# Mus musculus Eif2b2 (Translation initiation factor eIF2B subunit beta)

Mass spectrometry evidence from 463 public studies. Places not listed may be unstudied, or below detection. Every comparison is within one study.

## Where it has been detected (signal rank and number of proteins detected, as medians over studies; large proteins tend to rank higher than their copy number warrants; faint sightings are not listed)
activated T cells — #380 of 2300 (1 study)
spermatocytes — #720 of 7000 (1 study)
fetal liver HSPCs — #820 of 3800 (1 study)
Ba/F3 cells — #1000 of 4900 (3 studies, 1000 to 1300)
pancreas — #1200 of 7000 (3 studies, 1200 to 1600)
lung neutrophils — #920 of 3800 (1 study)
gastruloids — #1200 of 5000 (1 study)
head — #1300 of 5800 (1 study)
Th2 cells — #1600 of 7200 (2 studies, 1300 to 1900)
LM3 cells — #1400 of 5800 (1 study)
primary neurons — #1800 of 9200 (1 study)
C2C12 cells — #1500 of 6100 (2 studies, 960 to 2100)
RAW264.7 cells (Mus musculus with Streptococcus suis) — #1000 of 2800 (1 study)
spermatogonia — #1500 of 5900 (2 studies, 1100 to 1900)
somites — #1700 of 7500 (1 study)
CD8+ T cells — #1600 of 6600 (13 studies, middle half 1300 to 2100)
MutuDC cells — #1600 of 6400 (1 study)
round spermatids — #1600 of 6100 (2 studies, 1500 to 1600)
anterior presomitic mesoderm — #1800 of 7500 (1 study)
posterior presomitic mesoderm — #1700 of 7400 (1 study)
NIH-3T3 cells — #1400 of 4900 (5 studies, 1100 to 2200)
spinal cord neural stem cells — #1500 of 5400 (1 study)
embryonic stem cells — #1500 of 5000 (24 studies, middle half 1000 to 2000)
diaphragm — #1600 of 6100 (1 study)
iKras PDAC cells — #1500 of 5100 (1 study)
lens fiber cells — #1000 of 2300 (1 study)
Neuro-2a cells — #1500 of 5200 (4 studies, 910 to 2100)
B16-F10 cells — #1800 of 7400 (1 study)
Hoxb8 progenitor cells — #1500 of 4800 (1 study)
BV-2 cells — #1700 of 6200 (3 studies, 720 to 1800)
pluripotent stem cells — #1800 of 7000 (1 study)
embryonic fibroblasts — #1800 of 6400 (19 studies, middle half 1600 to 2600)
dorsal root ganglion — #2000 of 7900 (3 studies, 1900 to 2200)
MPC3 cells — #1200 of 2500 (1 study)
hepatocytes — #2100 of 7600 (3 studies, 1100 to 3900)
blood progenitor cells — #2200 of 8300 (1 study)
pancreatic epithelial cells — #1800 of 5400 (1 study)
activated splenocytes — #1700 of 5000 (1 study)
lung adenocarcinoma cells — #1800 of 5500 (1 study)
blastocyst — #1600 of 4400 (3 studies, 1500 to 2000)
cultured microglia — #2100 of 7000 (1 study)
spinal cord macrophages — #2300 of 8400 (1 study)
colon — #2200 of 7500 (5 studies, 830 to 3000)
cytotoxic T cells — #2000 of 6600 (5 studies, 1600 to 2200)
bone marrow neutrophils — #1600 of 3800 (2 studies, 770 to 2400)
pre-B cells — #1400 of 3100 (1 study)
reticulocytes — #1100 of 2000 (1 study)
paw skin — #2100 of 6900 (2 studies, 1700 to 2600)
8-cell embryo — #1600 of 3900 (2 studies, 1100 to 2100)
activated B cells — #2300 of 7800 (2 studies, 2000 to 2600)
1-cell embryo — #1300 of 2500 (1 study)
neocortex — #1900 of 5100 (1 study)
bone marrow monocytes — #1700 of 4100 (1 study)
GT1-7 cells — #1600 of 3700 (1 study)
NCU10K cells — #1600 of 3600 (1 study)
thymus — #2300 of 7800 (3 studies, 2200 to 2900)
Paneth cells — #1800 of 4600 (1 study)
cortico-hippocampal neurons — #1600 of 3800 (1 study)
Paneth cells (Mus musculus with Salmonella enterica) — #1800 of 4600 (1 study)
morula — #1800 of 4300 (2 studies, 1500 to 2000)
lens — #1500 of 3100 (2 studies, 1200 to 1800)
IMG microglial cells — #2400 of 7700 (2 studies, 2100 to 2700)
T cells — #2100 of 6100 (3 studies, 2000 to 2200)
naive CD8+ T cells — #1900 of 4700 (2 studies, 1600 to 2100)
heart left ventricle — #2000 of 5100 (2 studies, 1600 to 2400)
retinal progenitor cells — #1900 of 4700 (1 study)
neuroblastoma tumor — #2500 of 8200 (2 studies, 2200 to 2800)
fibroblasts — #2200 of 6400 (2 studies, 1600 to 2900)
pancreatic islets — #2400 of 7200 (4 studies, 1700 to 3200)
immortalized bone marrow-derived macrophages — #2000 of 5100 (3 studies, 1100 to 2200)
CLU177 cells — #1800 of 4100 (1 study)
MII oocytes — #2000 of 5200 (3 studies, 1200 to 2300)
AML cells — #2100 of 5600 (1 study)
embryo — #2100 of 5400 (2 studies, 1300 to 2900)
CGR8 cells — #2200 of 6000 (1 study)
hematopoietic progenitor cells — #2300 of 6600 (1 study)
immortalized macrophages — #2000 of 4900 (1 study)
pericytes — #2100 of 5000 (1 study)
T-cell blasts — #1900 of 4100 (1 study)
neural retina — #2300 of 6200 (2 studies, 1900 to 2700)
MEF cells — #2100 of 5100 (1 study)
muscle satellite cells — #1500 of 2700 (1 study)
small cell lung cancer cells — #2200 of 5700 (1 study)
preCFU-E bone marrow progenitors — #2000 of 4400 (1 study)
cortical thymic epithelial cells — #1600 of 2900 (1 study)
4-cell embryo — #1800 of 3600 (2 studies, 1200 to 2400)
KPK cells — #1800 of 3700 (1 study)
intestinal organoids — #2200 of 5300 (2 studies, 1900 to 2600)
BMA3.1A7 cells — #2200 of 5500 (1 study)
late 2-cell embryo — #2200 of 5200 (2 studies, 1900 to 2500)
pancreatic cancer cells — #2600 of 7100 (1 study)
osteoclasts — #1800 of 3400 (1 study)
testis — #2300 of 5900 (7 studies, 1300 to 2900)
bone marrow — #2700 of 7600 (2 studies, 2600 to 2800)
skeletal muscle — #2000 of 4200 (6 studies, 1700 to 4100)
bEnd.3 cells — #2300 of 5300 (2 studies, 1700 to 2900)
γδT17 cells — #2400 of 6100 (1 study)
preosteoclasts — #2300 of 5600 (1 study)
late 1-cell embryo — #2300 of 5200 (2 studies, 2100 to 2500)
forebrain excitatory neurons — #2100 of 4700 (1 study)
preMegE bone marrow progenitors — #2000 of 4200 (1 study)
cultured hippocampal neurons — #2100 of 4400 (1 study)
lymph node T cells — #2600 of 7000 (1 study)
RAW264.7 cells — #2300 of 5300 (3 studies, 2000 to 3300)
mini-oocytes — #2500 of 6000 (1 study)
naive CD4+ T cells — #1800 of 3100 (1 study)
neural stem cells — #2000 of 4000 (3 studies, 1600 to 2100)
cortical neurons — #2300 of 5200 (6 studies, 1500 to 3500)
Pfa1 cells — #2000 of 4100 (1 study)
embryonic cerebral cortex — #2500 of 6200 (2 studies)
Hepa 1-6 cells — #2500 of 6100 (2 studies, 2100 to 3000)
oocytes — #2000 of 3700 (3 studies, 990 to 2100)
tail tendon — #1600 of 2300 (1 study)
submandibular gland — #2000 of 3900 (1 study)
liver — #2500 of 5600 (55 studies, middle half 1900 to 2800)
J774A.1 cells — #2500 of 5900 (1 study)
primary myoblasts — #2400 of 5000 (2 studies, 2100 to 2600)
AML12 cells — #2500 of 5600 (2 studies, 1700 to 3300)
Th17 cells — #2200 of 4600 (2 studies, 1500 to 3000)
hippocampal neurons — #2800 of 7300 (2 studies, 2300 to 3400)
Hoxb8-derived macrophages — #2400 of 5100 (2 studies, 2300 to 2500)
kidney medullary cells — #2200 of 4200 (1 study)
MIN6 cells — #2500 of 5600 (2 studies, 1500 to 3600)
reprogrammed hepatocytes — #2100 of 3800 (1 study)
blood myeloid cells — #2600 of 6000 (1 study)
corpus callosum — #2400 of 5100 (2 studies, 2000 to 2800)
pancreatic cancer organoids — #2400 of 5100 (1 study)
marginal zone B cells — #2400 of 4900 (1 study)
splenic marginal zone B cells — #2400 of 4900 (1 study)
natural killer cells — #2300 of 4600 (2 studies, 2000 to 2600)
gastrocnemius muscle — #2400 of 4700 (2 studies, 1600 to 3100)
calvarial osteoblasts — #2400 of 4800 (1 study)
rectus femoris muscle — #1800 of 2700 (1 study)
forepaw — #2100 of 3500 (1 study)
primary hepatocytes — #2500 of 4900 (2 studies, 1800 to 3200)
spleen T cells — #2000 of 3300 (1 study)
colon (Mus musculus with Citrobacter rodentium) — #2400 of 4700 (1 study)
ML-1 cells — #3000 of 7000 (1 study)
lineage-negative bone marrow cells — #2300 of 4000 (1 study)
CD4+ T cells — #3000 of 7100 (7 studies, 1400 to 3600)
sciatic nerve — #2700 of 5500 (6 studies, 1600 to 3700)
retina — #2800 of 6100 (5 studies, 2100 to 3300)
MH22a cells — #2900 of 6300 (1 study)
cortical neurons (Mus musculus with West Nile virus) — #2500 of 4800 (1 study)
mIMCD-3 cells — #2600 of 5100 (2 studies, 1700 to 3500)
bone marrow-derived macrophages — #2900 of 6200 (7 studies, 2200 to 3300)
spleen — #3200 of 7500 (9 studies, middle half 2400 to 3800)
granulosa cells — #2100 of 3200 (1 study)
peripheral nerve — #2000 of 2900 (1 study)
full-grown oocytes — #2100 of 3200 (2 studies, 1500 to 2800)
ileum — #3000 of 6100 (1 study)
distal colon — #2900 of 6000 (1 study)
small intestine epithelium — #2700 of 4900 (1 study)
B cells — #3200 of 6800 (2 studies, 3100 to 3200)
spinal cord — #2800 of 5300 (2 studies, 1700 to 3900)
intestine — #3100 of 6200 (2 studies, 2200 to 3900)
embryo head — #3300 of 7400 (1 study)
proximal colon — #3000 of 5900 (1 study)
adipose tissue — #3200 of 6500 (1 study)
quadriceps muscle — #2700 of 4700 (2 studies, 2100 to 3300)
KP-1 cells — #2400 of 3600 (1 study)
brown adipose tissue — #3000 of 6000 (5 studies, 2000 to 3700)
subcutaneous adipose tissue — #3700 of 8700 (1 study)
epididymal white adipose tissue — #3100 of 6200 (3 studies, 1700 to 3500)
soleus muscle — #2800 of 4800 (5 studies, 1900 to 2900)
lung tumor — #2800 of 5000 (2 studies, 2300 to 3300)
aorta — #2500 of 4000 (2 studies, 2300 to 2800)
nucleus accumbens — #3000 of 5400 (1 study)
heart — #2800 of 4800 (13 studies, middle half 2200 to 3200)
C2C12 myotubes — #3000 of 5300 (2 studies, 2400 to 3500)
lung fibroblasts — #3400 of 7100 (1 study)
kidney — #3100 of 5900 (15 studies, middle half 2800 to 3900)
large intestine — #3500 of 7300 (1 study)
B16 cells — #3100 of 5600 (1 study)
spleen B cells — #3200 of 5900 (2 studies, 3000 to 3300)
spinal cord stem cell cultures — #2900 of 4900 (1 study)
left atrium — #3100 of 5500 (1 study)
kidney glomerulus — #3900 of 8800 (1 study)
thalamus — #3900 of 8800 (1 study)
brain — #3200 of 6000 (26 studies, middle half 2700 to 3700)
hepatoma cells — #3900 of 8600 (1 study)
cortex — #3400 of 6700 (1 study)
visceral adipose tissue — #3900 of 8700 (1 study)
podocytes — #3600 of 7400 (1 study)
kidney tubules — #3300 of 6100 (2 studies, 3000 to 3600)
right atrium — #3100 of 5500 (1 study)
right ventricle — #3000 of 5000 (2 studies)
hippocampal CA pyramidal cell layer — #2600 of 3800 (1 study)
peritoneal macrophages — #3500 of 6800 (1 study)
NSC-34 cells — #3400 of 6300 (1 study)
subcutaneous white adipose tissue — #3600 of 7100 (2 studies, 3300 to 3900)
hippocampus — #3500 of 6700 (12 studies, middle half 3100 to 4300)
small intestine — #3300 of 6000 (2 studies, 3200 to 3500)
lung — #3500 of 6800 (10 studies, middle half 2300 to 4100)
hypothalamus — #3600 of 7100 (2 studies, 3600 to 3700)
LLC cells — #3200 of 5500 (1 study)
femur — #3500 of 6200 (1 study)
prefrontal cortex — #3500 of 6200 (3 studies, 2700 to 4100)
activated CD4+ T cells — #3100 of 4800 (1 study)
ovary — #3700 of 6900 (2 studies, 3200 to 4100)
glomeruli — #4400 of 9700 (1 study)
cecum — #2900 of 4200 (1 study)
cerebellum — #3600 of 6600 (5 studies, 1800 to 4800)
cancer-associated fibroblasts — #3400 of 5500 (1 study)
striatum — #3500 of 5700 (7 studies, 2500 to 4200)
macrophages — #3400 of 5500 (2 studies, 3100 to 3700)
E0771 cells — #3600 of 6000 (1 study)
left ventricle — #3300 of 5100 (2 studies, 3000 to 3600)
brain endothelial cells — #4000 of 7200 (1 study)
N9 microglia — #3700 of 6300 (1 study)
thoracic aorta — #4200 of 7900 (1 study)
muscle stem cells — #4000 of 6900 (1 study)
forebrain — #4200 of 7600 (1 study)
midbrain — #3500 of 5100 (1 study)
colon epithelial cells — #4000 of 6800 (3 studies, 2100 to 4200)
microglia — #3900 of 6200 (5 studies, 990 to 5200)
stomach — #4300 of 7700 (3 studies, 3700 to 4600)
cerebral cortex — #4200 of 6900 (6 studies, 2400 to 4900)
gonadal white adipocytes — #4400 of 7600 (1 study)
gonadal adipose tissue — #4000 of 6400 (1 study)
pelvis — #4000 of 6100 (1 study)
forearm bone — #4100 of 6400 (1 study)
cortical astrocytes — #4300 of 6500 (1 study)
glomerulus — #4300 of 6300 (3 studies, 3500 to 5300)
intestinal epithelial cells — #4700 of 7300 (1 study)
tenocytes — #4300 of 6200 (1 study)
bone marrow inflammatory monocytes — #4600 of 6700 (1 study)

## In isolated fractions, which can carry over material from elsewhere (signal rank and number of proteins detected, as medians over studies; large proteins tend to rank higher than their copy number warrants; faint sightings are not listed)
C2C12 cells, cytoplasm — #790 of 6900 (1 study)
J774 macrophages, light membranes — #530 of 3100 (1 study)
bone marrow, cytoplasm — #1500 of 7300 (1 study)
cortical neuron neurites, neurites — #1200 of 4500 (1 study)
embryonic stem cells, nucleus — #1200 of 4200 (1 study)
brain endothelial cells, extracellular vesicles — #1300 of 4900 (1 study)
cortical neuron soma, soma — #1500 of 5800 (1 study)
liver, nuclear extract — #1800 of 6500 (1 study)
kidney, nuclear extract — #2000 of 7200 (1 study)

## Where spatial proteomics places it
cytoplasm — liver

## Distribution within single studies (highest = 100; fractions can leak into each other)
left atrium 100, right atrium 99, right ventricle 91, left ventricle 38
liver 100, kidney 47, brain 40
BV-2 cells 100, cultured microglia 86, microglia 19
liver 100, kidney 62, brain 55
paw skin 100, dorsal root ganglion 70, sciatic nerve 46, dorsal spinal cord 43
fractions of neural stem cells: cytosol 100, whole 57, nucleus 14

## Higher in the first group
primary B cells from mouse lymph nodes, activated in culture; LPS + IL-4 stimulation vs naive: 2.6x (n=3)
primary B cells from mouse lymph nodes; activated vs naive: 3.3x (n=3)
CD19+ B cells sorted from lymph nodes of adult C57BL/6 mice; LPS and IL-4 (24 h) vs naive: 1.8x (n=3)
splenic CD23+ B cells from mice, purified and stimulated in vitro; TLR9 ligand added vs none, in wild-type B cells stimulated with anti-IgM and anti-CD40: 1.4x (n=4)
splenic CD23+ B cells from mice, purified and stimulated in vitro; TLR9 ligand added vs none, in Rock1 knockout B cells stimulated with anti-IgM and anti-CD40: 1.4x (n=4)
B cells purified from lymph nodes of adult C57BL/6 mice; anti-IgM (40 h) vs naive: 1.6x (n=3)
B cells purified from lymph nodes of adult C57BL/6 mice; anti-IgM + anti-CD40 (40 h) vs naive: 2.3x (n=3)
B cells purified from lymph nodes of adult C57BL/6 mice; anti-IgM + anti-CD40 + IL-4 (40 h) vs naive: 1.9x (n=3)
blastocysts from C57BL/6J female x PWK/PhJ male mice, cultured in vitro from 8-cell embryos vs full-grown oocytes of C57BL/6J female mice; blastocyst vs full-grown oocyte: 1.6x (n=2)
sorted CD45-intermediate B220-intermediate IgM-negative pro- and pre-B cell precursors from bone marrow of mice; leukemia with homozygous mutant IL7R vs control pro/pre-B cells: 1.6x (n=3)
CD8+ T cells from wild-type mice; CD3/CD28 stimulation for 48 h vs not stimulated, Foxk1 knockout: 1.9x (n=4)
mouse embryonic fibroblasts and early iPSC colonies during reprogramming with Yamanaka factors; day 3 vs day 0 of reprogramming, wild-type: 3x (n=3)
mouse embryonic fibroblasts and early iPSC colonies during reprogramming with Yamanaka factors; day 3 vs day 0 of reprogramming, CYLD-deficient: 3x (n=3)
gastrocnemius muscle of adult male mice; muscle-specific Taz knockout vs wild type, both on high-fat control diet: 1.6x (n=5)
heart tissue of mice; heterozygous Chchd10 mutant knock-in vs wild type: 1.6x (n=4)
heart of young mice; cardiac-specific Cox10 knockout vs wild type: 1.4x (n=5)
NP-40 soluble fraction of left ventricles of 14-17 week old mice; Rbm20 R636Q knock-in vs wild type: 1.3x (n=6)
whole lenses of postnatal day 30 C57BL/6J mice vs whole lenses of postnatal day 1 C57BL/6J mice; postnatal day 30 vs postnatal day 1, wild type: 1.7x (n=3)
livers of adult female mice after 24 h fasting; hepatocyte Tsc1 knockout with RagA GTP vs wild type: 1.4x (n=4)
oocyte-like cells (mini-oocytes) induced in culture from mouse embryonic stem cells vs fully grown oocytes collected from ovaries of mice; 4F mini-oocytes (day 21) vs in vivo fully grown oocytes: 1.9x (n=3)
oocyte-like cells (mini-oocytes) induced in culture from mouse embryonic stem cells vs fully grown oocytes collected from ovaries of mice; 8F mini-oocytes (day 21) vs in vivo fully grown oocytes: 1.8x (n=3)
naive CD4+ T cells purified from spleens of mice; 24 h activation with anti-CD3/CD28 vs resting, young mice: 2.4x (n=3)
mouse NIH-3T3 fibroblasts; valinomycin vs vehicle: 3.3x (n=3)
primary hepatocytes isolated from liver of adult male C57BL/6NTac mice and 2D-cultured vs liver of adult male C57BL/6NTac mice; 24 h 2D culture of primary hepatocytes vs whole liver: 2.8x (n=8)
subcutaneous white adipose tissue of male C57BL/6J mice; cold (5 °C) vs thermoneutral (30 °C), 3 weeks: 1.5x (n=5)

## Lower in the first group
mouse embryonic fibroblasts and early iPSC colonies during reprogramming with Yamanaka factors; CYLD-deficient vs wild-type, day 3 of reprogramming: 1.7x (n=3)
mouse embryonic fibroblasts and early iPSC colonies during reprogramming with Yamanaka factors; CYLD-deficient vs wild-type, day 4 of reprogramming: 1.7x (n=3)
neutrophils differentiated from mouse Hoxb8 cells for 4 days vs mouse Hoxb8 cell-derived progenitors, before differentiation; day 4 neutrophils vs day 0 progenitors, control cells: 2.8x (n=3)
liver of mice; long-acting glucagon analogue vs vehicle, chow diet: 1.8x (n=4)
mouse NIH-3T3 fibroblasts; valinomycin with oleic acid vs valinomycin alone: 6.1x (n=3)
oocytes isolated from mouse ovaries; postnatal day 15 vs day 10: 2x (n=6)
right ventricle of male C57BL/6J mice; old (20 months) vs young (3 months): 1.5x (n=5)
sorted male germ cells from mouse testis; zygotene vs leptotene spermatocytes: 1.6x (n=3)

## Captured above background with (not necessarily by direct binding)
streptavidin pull-downs of biotin-tetrazine clicked proteins from mouse DC2.4 dendritic cells; 10 µM sterculic acid vs vehicle, no LPS: 2.7x (n=3)
streptavidin pull-downs of biotin-tetrazine clicked proteins from mouse DC2.4 dendritic cells; 10 µM sterculic acid vs vehicle, both after 100 ng/mL LPS for 24 h: 3x (n=3)
Cplx4 peptide affinity purifications from detergent extracts of adult mouse retina; wild-type Cplx4 peptide pull-down vs SNARE-binding-deficient mutant Cplx4 peptide pull-down: 3.5x (n=6, technical repeats)

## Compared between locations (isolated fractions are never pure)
Mus musculus; dorsal spinal cord vs dorsal root ganglia: 1.6x lower (n=6)
Mus musculus nuclear extract; kidney vs liver, ZT7: 1.8x lower (n=3)
heart tissue of mice; left atrium vs left ventricle: 2.7x higher (n=3)
Mus musculus; liver vs brain: 2.5x higher (n=2)
Mus musculus; liver vs brain: 1.8x higher (n=2)
Mus musculus nuclear extract; lung vs liver, ZT7: 2.4x lower (n=3)
Mus musculus nuclear extract; lung vs liver, ZT10: 1.9x lower (n=3)
mouse neural stem cells; nucleus vs whole cell input: 4x lower (n=4)
mouse neural stem cells; nucleus vs cytosol: 7.1x lower (n=4)
Mus musculus; outer nuclear layer vs photoreceptor segments, in control mice: 2.2x lower (n=6)
Mus musculus T-cell blasts; exosomes vs parental cell lysate: 3x lower (n=3)
Mus musculus T-cell blasts; TIS vs parental cell lysate: 3.7x lower (n=3)

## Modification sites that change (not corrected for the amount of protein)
S103 phosphorylation (Q99LD9): ULK1/ULK2 double knockout mouse embryonic fibroblasts; human ULK1 re-expression vs vector control, both starved in HBSS: 8.6x higher (n=5)